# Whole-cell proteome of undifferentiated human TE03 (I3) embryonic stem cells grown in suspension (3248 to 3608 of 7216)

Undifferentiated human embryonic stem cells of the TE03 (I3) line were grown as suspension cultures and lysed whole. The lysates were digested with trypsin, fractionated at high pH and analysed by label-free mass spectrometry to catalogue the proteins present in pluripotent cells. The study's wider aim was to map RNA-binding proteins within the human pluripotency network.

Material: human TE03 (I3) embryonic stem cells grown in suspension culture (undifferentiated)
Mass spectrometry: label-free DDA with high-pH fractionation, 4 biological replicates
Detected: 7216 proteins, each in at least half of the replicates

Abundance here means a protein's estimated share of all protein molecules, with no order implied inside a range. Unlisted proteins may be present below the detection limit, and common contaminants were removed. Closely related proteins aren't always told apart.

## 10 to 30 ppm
AAK1 – AP2-associated protein kinase 1 [Q2M2I8]
AAR2 – Protein AAR2 homolog [Q9Y312]
ACADS – Short-chain specific acyl-CoA dehydrogenase, mitochondrial [P16219]
ACBD6 – Acyl-CoA-binding domain-containing protein 6 [Q9BR61]
ACOT8 – Acyl-coenzyme A thioesterase 8 [O14734]
ADA – Adenosine deaminase [P00813]
ADI1 – Acireductone dioxygenase [Q9BV57]
AGA – N(4)-(beta-N-acetylglucosaminyl)-L-asparaginase [P20933]
AGPAT3 – 1-acyl-sn-glycerol-3-phosphate acyltransferase gamma [Q9NRZ7]
AK1 – Adenylate kinase isoenzyme 1 [P00568]
ALG1 – Chitobiosyldiphosphodolichol beta-mannosyltransferase [Q9BT22]
ALG2 – Alpha-1,3/1,6-mannosyltransferase ALG2 [Q9H553]
AMT – Aminomethyltransferase, mitochondrial [P48728]
ANAPC7 – Anaphase-promoting complex subunit 7 [Q9UJX3]
ANKHD1 – Ankyrin repeat and KH domain-containing protein 1 [Q8IWZ3]
ANO10 – Anoctamin-10 [Q9NW15]
ARFGAP3 – ADP-ribosylation factor GTPase-activating protein 3 [Q9NP61]
ARFIP2 – Arfaptin-2 [P53365]
ARG2 – Arginase-2, mitochondrial [P78540]
ARHGAP17 – Rho GTPase-activating protein 17 [Q68EM7]
ARHGEF18 – Rho guanine nucleotide exchange factor 18 [Q6ZSZ5]
ARL15 – ADP-ribosylation factor-like protein 15 [Q9NXU5]
ARL5B/ARL5A – ADP-ribosylation factor-like protein 5B [Q96KC2]
ARL6IP6 – ADP-ribosylation factor-like protein 6-interacting protein 6 [Q8N6S5]
ARMC10 – Armadillo repeat-containing protein 10 [Q8N2F6]
ARMC8 – Armadillo repeat-containing protein 8 [Q8IUR7]
ARPIN – Arpin [Q7Z6K5]
ATG5 – Autophagy protein 5 [Q9H1Y0]
ATG7 – Ubiquitin-like modifier-activating enzyme ATG7 [O95352]
ATP1A2 – Sodium/potassium-transporting ATPase subunit alpha-2 [P50993]
BCKDHB – 2-oxoisovalerate dehydrogenase subunit beta, mitochondrial [P21953]
BCL10 – B-cell lymphoma/leukemia 10 [O95999]
BID – BH3-interacting domain death agonist [P55957]
BLM – RecQ-like DNA helicase BLM [P54132]
BLOC1S1 – Biogenesis of lysosome-related organelles complex 1 subunit 1 [P78537]
C14orf119 – Uncharacterized protein C14orf119 [Q9NWQ9]
C19orf12 – Protein C19orf12 [Q9NSK7]
C2orf49 – Ashwin [Q9BVC5]
C8orf82 – UPF0598 protein C8orf82 [Q6P1X6]
CARMIL1 – F-actin-uncapping protein LRRC16A [Q5VZK9]
CAST – Calpastatin [P20810]
CBFB – Core-binding factor subunit beta [Q13951]
CBR3 – Carbonyl reductase [NADPH] 3 [O75828]
CCDC71L – Coiled-coil domain-containing protein 71L [Q8N9Z2]
CCDC97 – Coiled-coil domain-containing protein 97 [Q96F63]
CCZ1/CCZ1B – Vacuolar fusion protein CCZ1 homolog [P86791]
CD151 – CD151 antigen [P48509]
CDC16 – Cell division cycle protein 16 homolog [Q13042]
CDC40 – Pre-mRNA-processing factor 17 [O60508]
CDK4 – Cyclin-dependent kinase 4 [P11802]
CDK7 – Cyclin-dependent kinase 7 [P50613]
CECR2 – Chromatin remodeling regulator CECR2 [Q9BXF3]
CELF2 – CUGBP Elav-like family member 2 [O95319]
CEP170 – Centrosomal protein of 170 kDa [Q5SW79]
CFL2 – Cofilin-2 [Q9Y281]
CHAMP1 – Chromosome alignment-maintaining phosphoprotein 1 [Q96JM3]
CHD8 – Chromodomain-helicase-DNA-binding protein 8 [Q9HCK8]
CHID1 – Chitinase domain-containing protein 1 [Q9BWS9]
CHM – Rab proteins geranylgeranyltransferase component A 1 [P24386]
CHTF18 – Chromosome transmission fidelity protein 18 homolog [Q8WVB6]
CKAP2 – Cytoskeleton-associated protein 2 [Q8WWK9]
CNEP1R1 – Nuclear envelope phosphatase-regulatory subunit 1 [Q8N9A8]
CNOT11 – CCR4-NOT transcription complex subunit 11 [Q9UKZ1]
COASY – Bifunctional coenzyme A synthase [Q13057]
COIL – Coilin [P38432]
COL6A1 – Collagen alpha-1(VI) chain [P12109]
CPNE2 – Copine-2 [Q96FN4]
CPSF1 – Cleavage and polyadenylation specificity factor subunit 1 [Q10570]
CRBN – Protein cereblon [Q96SW2]
CRTC1 – CREB-regulated transcription coactivator 1 [Q6UUV9]
CTCF – Transcriptional repressor CTCF [P49711]
CTDP1 – RNA polymerase II subunit A C-terminal domain phosphatase [Q9Y5B0]
CTR9 – RNA polymerase-associated protein CTR9 homolog [Q6PD62]
CTSV – Cathepsin L2 [O60911]
CTSZ – Cathepsin Z [Q9UBR2]
CUTC – Copper homeostasis protein cutC homolog [Q9NTM9]
CYB5R2 – NADH-cytochrome b5 reductase 2 [Q6BCY4]
DAGLB – Diacylglycerol lipase-beta [Q8NCG7]
DAXX – Death domain-associated protein 6 [Q9UER7]
DCLK1 – Serine/threonine-protein kinase DCLK1 [O15075]
DECR2 – Peroxisomal 2,4-dienoyl-CoA reductase [(3E)-enoyl-CoA-producing] [Q9NUI1]
DHX16 – Pre-mRNA-splicing factor ATP-dependent RNA helicase DHX16 [O60231]
DHX8 – ATP-dependent RNA helicase DHX8 [Q14562]
DIDO1 – Death-inducer obliterator 1 [Q9BTC0]
DLG3 – Disks large homolog 3 [Q92796]
DMAC2 – Distal membrane-arm assembly complex protein 2 [Q9NW81]
EEPD1 – Endonuclease/exonuclease/phosphatase family domain-containing protein 1 [Q7L9B9]
EFL1 – Elongation factor-like GTPase 1 [Q7Z2Z2]
EHD4 – EH domain-containing protein 4 [Q9H223]
EI24 – Etoposide-induced protein 2.4 homolog [O14681]
EIF2AK4 – eIF-2-alpha kinase GCN2 [Q9P2K8]
ELAC2 – Zinc phosphodiesterase ELAC protein 2 [Q9BQ52]
ELOVL1 – Very long chain fatty acid elongase 1 [Q9BW60]
EMC7 – Endoplasmic reticulum membrane protein complex subunit 7 [Q9NPA0]
EPHA1 – Ephrin type-A receptor 1 [P21709]
EPHX2 – Bifunctional epoxide hydrolase 2 [P34913]
EPPK1 – Epiplakin [P58107]
ERI1 – 3'-5' exoribonuclease 1 [Q8IV48]
ERI3 – ERI1 exoribonuclease 3 [O43414]
ESYT2 – Extended synaptotagmin-2 [A0FGR8]
EXOC1 – Exocyst complex component 1 [Q9NV70]
EXOC3 – Exocyst complex component 3 [O60645]
EXOC5 – Exocyst complex component 5 [O00471]
EXOC7 – Exocyst complex component 7 [Q9UPT5]
EXOC8 – Exocyst complex component 8 [Q8IYI6]
FADS1 – Acyl-CoA (8-3)-desaturase [A0A0A0MR51]
FAM107B – Protein FAM107B [Q9H098]
FASTKD2 – FAST kinase domain-containing protein 2, mitochondrial [Q9NYY8]
FBLN1 – Fibulin-1 [B1AHL2]
FBXL18 – F-box/LRR-repeat protein 18 [Q96ME1]
FBXO22 – F-box only protein 22 [Q8NEZ5]
FBXO7 – F-box only protein 7 [Q9Y3I1]
FDXR – NADPH:adrenodoxin oxidoreductase, mitochondrial [P22570]
FGF13 – Fibroblast growth factor 13 [Q92913]
FGF2 – Fibroblast growth factor 2 [P09038]
FOXRED1 – FAD-dependent oxidoreductase domain-containing protein 1 [Q96CU9]
FSD1 – Fibronectin type III and SPRY domain-containing protein 1 [Q9BTV5]
FTSJ1 – tRNA (cytidine(32)/guanosine(34)-2'-O)-methyltransferase [Q9UET6]
GATC – Glutamyl-tRNA(Gln) amidotransferase subunit C, mitochondrial [O43716]
GDAP1 – Ganglioside-induced differentiation-associated protein 1 [Q8TB36]
GEMIN4 – Gem-associated protein 4 [P57678]
GFM2 – Ribosome-releasing factor 2, mitochondrial [Q969S9]
GGPS1 – Geranylgeranyl pyrophosphate synthase [O95749]
GID8 – Glucose-induced degradation protein 8 homolog [Q9NWU2]
GIT1 – ARF GTPase-activating protein GIT1 [Q9Y2X7]
GNA13 – Guanine nucleotide-binding protein subunit alpha-13 [Q14344]
GNAI1 – Guanine nucleotide-binding protein G(i) subunit alpha-1 [P63096]
GNG2 – Guanine nucleotide-binding protein G(I)/G(S)/G(O) subunit gamma-2 [P59768]
GNL2 – Nucleolar GTP-binding protein 2 [Q13823]
GOPC – Golgi-associated PDZ and coiled-coil motif-containing protein [Q9HD26]
GPKOW – G-patch domain and KOW motifs-containing protein [Q92917]
GPT2 – Alanine aminotransferase 2 [Q8TD30]
GSDME – Gasdermin-E [O60443]
GSPT2 – Eukaryotic peptide chain release factor GTP-binding subunit ERF3B [Q8IYD1]
GTPBP6 – Putative GTP-binding protein 6 [O43824]
HIF1AN – Hypoxia-inducible factor 1-alpha inhibitor [Q9NWT6]
HMGCL – Hydroxymethylglutaryl-CoA lyase, mitochondrial [P35914]
HSD17B11 – Estradiol 17-beta-dehydrogenase 11 [Q8NBQ5]
IGBP1 – Immunoglobulin-binding protein 1 [P78318]
IKBIP – Inhibitor of nuclear factor kappa-B kinase-interacting protein [Q70UQ0]
IKBKG – NF-kappa-B essential modulator [Q9Y6K9]
IMP3 – U3 small nucleolar ribonucleoprotein protein IMP3 [Q9NV31]
IMP4 – U3 small nucleolar ribonucleoprotein protein IMP4 [Q96G21]
IMPA2 – Inositol monophosphatase 2 [O14732]
IRF2BP1 – Interferon regulatory factor 2-binding protein 1 [Q8IU81]
ITPK1 – Inositol-tetrakisphosphate 1-kinase [Q13572]
ITSN1 – Intersectin-1 [Q15811]
KAT8 – Histone acetyltransferase KAT8 [Q9H7Z6]
KCTD10 – BTB/POZ domain-containing adapter for CUL3-mediated RhoA degradation protein 3 [Q9H3F6]
KEAP1 – Kelch-like ECH-associated protein 1 [Q14145]
KIF23 – Kinesin-like protein KIF23 [Q02241]
KIF5C – Kinesin heavy chain isoform 5C [O60282]
LAD1 – Ladinin-1 [O00515]
LAMB1 – Laminin subunit beta-1 [P07942]
LARP7 – La-related protein 7 [Q4G0J3]
LCMT1 – Leucine carboxyl methyltransferase 1 [Q9UIC8]
LEO1 – RNA polymerase-associated protein LEO1 [Q8WVC0]
LIPA – Lysosomal acid lipase/cholesteryl ester hydrolase [P38571]
LRATD2 – Protein LRATD2 [Q96KN1]
LRRC41 – Leucine-rich repeat-containing protein 41 [Q15345]
LSG1 – Large subunit GTPase 1 homolog [Q9H089]
LSR – Lipolysis-stimulated lipoprotein receptor [Q86X29]
MAD1L1 – Mitotic spindle assembly checkpoint protein MAD1 [Q9Y6D9]
MAFG – Transcription factor MafG [O15525]
MAPK3 – Mitogen-activated protein kinase 3 [P27361]
MAPK8/MAPK10 – Mitogen-activated protein kinase 8 [P45983]
MCAT – Malonyl-CoA-acyl carrier protein transacylase, mitochondrial [Q8IVS2]
MCMBP – Mini-chromosome maintenance complex-binding protein [Q9BTE3]
MED16 – Mediator of RNA polymerase II transcription subunit 16 [Q9Y2X0]
MED21 – Mediator of RNA polymerase II transcription subunit 21 [Q13503]
MED28 – Mediator of RNA polymerase II transcription subunit 28 [Q9H204]
MED29 – Mediator of RNA polymerase II transcription subunit 29 [Q9NX70]
METTL14 – N(6)-adenosine-methyltransferase non-catalytic subunit METTL14 [Q9HCE5]
METTL16 – RNA N(6)-adenosine-methyltransferase METTL16 [Q86W50]
MINDY2 – Ubiquitin carboxyl-terminal hydrolase MINDY-2 [Q8NBR6]
MIPEP – Mitochondrial intermediate peptidase [Q99797]
MIS12 – Protein MIS12 homolog [Q9H081]
MMP14 – Matrix metalloproteinase-14 [P50281]
MPHOSPH8 – M-phase phosphoprotein 8 [Q99549]
MRPL34 – Large ribosomal subunit protein bL34m [Q9BQ48]
MRPL51 – Large ribosomal subunit protein mL51 [Q4U2R6]
MT-ND1 – NADH-ubiquinone oxidoreductase chain 1 [P03886]
MTARC2 – Mitochondrial amidoxime reducing component 2 [Q969Z3]
MTFP1 – Mitochondrial fission process protein 1 [Q9UDX5]
MTG1 – Mitochondrial ribosome-associated GTPase 1 [Q9BT17]
MTMR9 – Myotubularin-related protein 9 [Q96QG7]
MTX3 – Metaxin-3 [Q5HYI7]
MVK – Mevalonate kinase [Q03426]
MYH14 – Myosin-14 [Q7Z406]
MZT2A – Mitotic-spindle organizing protein 2A [Q6P582]
NAA30 – N-alpha-acetyltransferase 30 [Q147X3]
NAA40 – N-alpha-acetyltransferase 40 [Q86UY6]
NAXD – ATP-dependent (S)-NAD(P)H-hydrate dehydratase [Q8IW45]
NCEH1 – Neutral cholesterol ester hydrolase 1 [Q6PIU2]
NDUFB8 – NADH dehydrogenase [ubiquinone] 1 beta subcomplex subunit 8, mitochondrial [O95169]
NFS1 – Cysteine desulfurase [Q9Y697]
NHEJ1 – Non-homologous end-joining factor 1 [Q9H9Q4]
NLE1 – Notchless protein homolog 1 [Q9NVX2]
NMD3 – 60S ribosomal export protein NMD3 [Q96D46]
NOL10 – Nucleolar protein 10 [Q9BSC4]
NOP14 – Nucleolar protein 14 [P78316]
NOP53 – Ribosome biogenesis protein NOP53 [Q9NZM5]
NSMCE4A – Non-structural maintenance of chromosomes element 4 homolog A [Q9NXX6]
NT5C – 5'(3')-deoxyribonucleotidase, cytosolic type [Q8TCD5]
NUCB2 – Nucleobindin-2 [P80303]
NUDCD3 – NudC domain-containing protein 3 [Q8IVD9]
NUF2 – Kinetochore protein Nuf2 [Q9BZD4]
OCRL – Inositol polyphosphate 5-phosphatase OCRL [Q01968]
OGFOD1 – Prolyl 3-hydroxylase OGFOD1 [Q8N543]
OLFM2 – Noelin-2 [O95897]
ORC2 – Origin recognition complex subunit 2 [Q13416]
ORC5 – Origin recognition complex subunit 5 [O43913]
ORC6 – Origin recognition complex subunit 6 [Q9Y5N6]
P3H1 – Prolyl 3-hydroxylase 1 [Q32P28]
PAAF1 – Proteasomal ATPase-associated factor 1 [Q9BRP4]
PALS1 – Protein PALS1 [Q8N3R9]
PARL – Presenilin-associated rhomboid-like protein, mitochondrial [Q9H300]
PATZ1 – POZ-, AT hook-, and zinc finger-containing protein 1 [Q9HBE1]
PBXIP1 – Pre-B-cell leukemia transcription factor-interacting protein 1 [Q96AQ6]
PCM1 – Pericentriolar material 1 protein [Q15154]
PDE5A – cGMP-specific 3',5'-cyclic phosphodiesterase [O76074]
PDRG1 – p53 and DNA damage-regulated protein 1 [Q9NUG6]
PECR – Peroxisomal trans-2-enoyl-CoA reductase [Q9BY49]
PFKFB2 – 6-phosphofructo-2-kinase/fructose-2,6-bisphosphatase 2 [O60825]
PIGS – GPI-anchor transamidase component PIGS [Q96S52]
PIP4K2B – Phosphatidylinositol 5-phosphate 4-kinase type-2 beta [P78356]
PLOD1 – Procollagen-lysine,2-oxoglutarate 5-dioxygenase 1 [Q02809]
PLOD3 – Multifunctional procollagen lysine hydroxylase and glycosyltransferase LH3 [O60568]
PLSCR1 – Phospholipid scramblase 1 [O15162]
POLB – DNA polymerase beta [P06746]
POLR3B – DNA-directed RNA polymerase III subunit RPC2 [Q9NW08]
POLR3D – DNA-directed RNA polymerase III subunit RPC4 [P05423]
PPFIA1 – Liprin-alpha-1 [Q13136]
PPIE – Peptidyl-prolyl cis-trans isomerase E [Q9UNP9]
PPIP5K2 – Inositol hexakisphosphate and diphosphoinositol-pentakisphosphate kinase 2 [O43314]
PPP1R10 – Serine/threonine-protein phosphatase 1 regulatory subunit 10 [Q96QC0]
PPP6R1 – Serine/threonine-protein phosphatase 6 regulatory subunit 1 [Q9UPN7]
PREB – Guanine nucleotide-exchange factor SEC12 [Q9HCU5]
PRKAR2B – cAMP-dependent protein kinase type II-beta regulatory subunit [P31323]
PRKCD – Protein kinase C delta type [Q05655]
PRP4K – Serine/threonine-protein kinase PRP4 homolog [Q13523]
PRXL2B – Prostamide/prostaglandin F synthase [Q8TBF2]
PSEN1 – Presenilin-1 [P49768]
PTK2 – Focal adhesion kinase 1 [Q05397]
PTPRZ1 – Receptor-type tyrosine-protein phosphatase zeta [P23471]
PVR – Poliovirus receptor [P15151]
QSOX2 – Sulfhydryl oxidase 2 [Q6ZRP7]
RAB28 – Ras-related protein Rab-28 [P51157]
RAB31 – Ras-related protein Rab-31 [Q13636]
RAB5IF – GEL complex subunit OPTI [Q9BUV8]
RAP2B – Ras-related protein Rap-2b [P61225]
RBM5 – RNA-binding protein 5 [P52756]
RBMS2 – RNA-binding motif, single-stranded-interacting protein 2 [Q15434]
RCE1 – CAAX prenyl protease 2 [Q9Y256]
REPS1 – RalBP1-associated Eps domain-containing protein 1 [Q96D71]
RHOB – Rho-related GTP-binding protein RhoB [P62745]
RIGI – Antiviral innate immune response receptor RIG-I [O95786]
RIMOC1 – RAB7A-interacting MON1-CCZ1 complex subunit 1 [A6NDU8]
RIOK1 – Serine/threonine-protein kinase RIO1 [Q9BRS2]
RIPK1 – Receptor-interacting serine/threonine-protein kinase 1 [Q13546]
RNF20 – E3 ubiquitin-protein ligase BRE1A [Q5VTR2]
RNF213 – E3 ubiquitin-protein ligase RNF213 [Q63HN8]
RPP38 – Ribonuclease P protein subunit p38 [P78345]
RPP40 – Ribonuclease P protein subunit p40 [O75818]
RPUSD3 – Mitochondrial mRNA pseudouridine synthase RPUSD3 [Q6P087]
RRP36 – Ribosomal RNA processing protein 36 homolog [Q96EU6]
RSL24D1 – Probable ribosome biogenesis protein RLP24 [Q9UHA3]
RTN2 – Reticulon-2 [O75298]
SAMD4B – Protein Smaug homolog 2 [Q5PRF9]
SCLY – Selenocysteine lyase [Q96I15]
SDC4 – Syndecan-4 [P31431]
SDF4 – 45 kDa calcium-binding protein [Q9BRK5]
SEC16A – Protein transport protein Sec16A [O15027]
SEC24D – Protein transport protein Sec24D [O94855]
SEMA4C – Semaphorin-4C [Q9C0C4]
SEMA6A – Semaphorin-6A [Q9H2E6]
SEPHS2 – Selenide, water dikinase 2 [Q99611]
SFT2D3 – Vesicle transport protein SFT2C [Q587I9]
SGSH – N-sulphoglucosamine sulphohydrolase [P51688]
SH3BGRL2 – SH3 domain-binding glutamic acid-rich-like protein 2 [Q9UJC5]
SHTN1 – Shootin-1 [A0MZ66]
SLC11A2 – Natural resistance-associated macrophage protein 2 [P49281]
SLC12A2 – Solute carrier family 12 member 2 [P55011]
SLC33A1 – Acetyl-coenzyme A transporter 1 [O00400]
SLC35F2 – Solute carrier family 35 member F2 [Q8IXU6]
SLC39A11 – Zinc transporter ZIP11 [Q8N1S5]
SLC4A1AP – Kanadaptin [Q9BWU0]
SLC5A6 – Sodium-dependent multivitamin transporter [Q9Y289]
SLK – STE20-like serine/threonine-protein kinase [Q9H2G2]
SMAP1 – Stromal membrane-associated protein 1 [Q8IYB5]
SMDT1 – Essential MCU regulator, mitochondrial [Q9H4I9]
SNCA – Alpha-synuclein [P37840]
SORL1 – Sortilin-related receptor [Q92673]
SPAG9 – C-Jun-amino-terminal kinase-interacting protein 4 [O60271]
SPC25 – Kinetochore protein Spc25 [Q9HBM1]
SPINT2 – Kunitz-type protease inhibitor 2 [O43291]
SPR – Sepiapterin reductase [P35270]
STAMBP – STAM-binding protein [O95630]
STAT2 – Signal transducer and activator of transcription 2 [P52630]
STAT5B – Signal transducer and activator of transcription 5B [P51692]
STEEP1 – STING ER exit protein [Q9H5V9]
STK38L – Serine/threonine-protein kinase 38-like [Q9Y2H1]
STRIP1 – Striatin-interacting protein 1 [Q5VSL9]
STX3 – Syntaxin-3 [Q13277]
STX5 – Syntaxin-5 [Q13190]
STX8 – Syntaxin-8 [Q9UNK0]
STXBP2 – Syntaxin-binding protein 2 [Q15833]
SUGP1 – SURP and G-patch domain-containing protein 1 [Q8IWZ8]
TAF6 – Transcription initiation factor TFIID subunit 6 [P49848]
TAF8 – Transcription initiation factor TFIID subunit 8 [Q7Z7C8]
TBC1D17 – TBC1 domain family member 17 [Q9HA65]
TBC1D9B – TBC1 domain family member 9B [Q66K14]
TBK1 – Serine/threonine-protein kinase TBK1 [Q9UHD2]
TBP – TATA-box-binding protein [P20226]
TDRP – Testis development-related protein [Q86YL5]
TELO2 – Telomere length regulation protein TEL2 homolog [Q9Y4R8]
TERF2 – Telomeric repeat-binding factor 2 [Q15554]
TIMM10 – Mitochondrial import inner membrane translocase subunit Tim10 [P62072]
TMEM106B – Transmembrane protein 106B [Q9NUM4]
TMEM192 – Transmembrane protein 192 [Q8IY95]
TMEM38B – Trimeric intracellular cation channel type B [Q9NVV0]
TMEM70 – Transmembrane protein 70, mitochondrial [Q9BUB7]
TMEM87A – Transmembrane protein 87A [Q8NBN3]
TNPO2 – Transportin-2 [O14787]
TOE1 – Target of EGR1 protein 1 [Q96GM8]
TPMT – Thiopurine S-methyltransferase [P51580]
TRAPPC2L – Trafficking protein particle complex subunit 2-like protein [Q9UL33]
TRIM2 – Tripartite motif-containing protein 2 [Q9C040]
TRIP12 – E3 ubiquitin-protein ligase TRIP12 [Q14669]
TRIP4 – Activating signal cointegrator 1 [Q15650]
TRMT2A – tRNA (uracil-5-)-methyltransferase homolog A [Q8IZ69]
TTK – Dual specificity protein kinase TTK [P33981]
TUBB3 – Tubulin beta-3 chain [Q13509]
TUBGCP2 – Gamma-tubulin complex component 2 [Q9BSJ2]
TUBGCP3 – Gamma-tubulin complex component 3 [Q96CW5]
TYMS – Thymidylate synthase [P04818]
UBE2Q1 – Ubiquitin-conjugating enzyme E2 Q1 [Q7Z7E8]
UBL7 – Ubiquitin-like protein 7 [Q96S82]
UBR5 – E3 ubiquitin-protein ligase UBR5 [O95071]
UHRF1 – E3 ubiquitin-protein ligase UHRF1 [Q96T88]
URI1 – Unconventional prefoldin RPB5 interactor 1 [O94763]
VAT1L – Synaptic vesicle membrane protein VAT-1 homolog-like [Q9HCJ6]
VPS36 – Vacuolar protein-sorting-associated protein 36 [Q86VN1]
WARS2 – Tryptophan--tRNA ligase, mitochondrial [Q9UGM6]
WASF2 – Actin-binding protein WASF2 [Q9Y6W5]
WASHC2A – WASH complex subunit 2A [Q641Q2]
WASHC3 – WASH complex subunit 3 [Q9Y3C0]
WDR26 – WD repeat-containing protein 26 [Q9H7D7]
WDR4 – tRNA (guanine-N(7)-)-methyltransferase non-catalytic subunit WDR4 [P57081]
WDR70 – WD repeat-containing protein 70 [Q9NW82]
XIAP – E3 ubiquitin-protein ligase XIAP [P98170]
ZC3H18 – Zinc finger CCCH domain-containing protein 18 [Q86VM9]
ZDHHC13 – Palmitoyltransferase ZDHHC13 [Q8IUH4]
ZDHHC20 – Palmitoyltransferase ZDHHC20 [Q5W0Z9]
ZFYVE21 – Zinc finger FYVE domain-containing protein 21 [Q9BQ24]
ZMYM3 – Zinc finger MYM-type protein 3 [Q14202]
ZNF281 – Zinc finger protein 281 [Q9Y2X9]
ZNF462 – Zinc finger protein 462 [Q96JM2]
ZNF787 – Zinc finger protein 787 [Q6DD87]
ZNG1A/ZNG1B/ZNG1E – Zinc-regulated GTPase metalloprotein activator 1A [Q9BRT8]
ZPR1 – Zinc finger protein ZPR1 [O75312]